Title: TG 16:0_22:6_24:4

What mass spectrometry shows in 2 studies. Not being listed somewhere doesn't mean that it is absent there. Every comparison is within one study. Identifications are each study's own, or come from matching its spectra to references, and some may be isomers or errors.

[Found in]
- liver (Mus musculus) [1 study]
- brain (Mus musculus) [1 study]

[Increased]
- ethanol gavage vs saline gavage, both on a high-fat diet — liver of adult female C57BL/6J mice fed a high-fat diet — 3.4× (n=7)
- ethanol binge (5 g/kg, 9 h) vs saline, fat-1 mice on a high-fat diet — liver of female fat-1 transgenic mice fed a high-fat diet — 3.4× (n=7)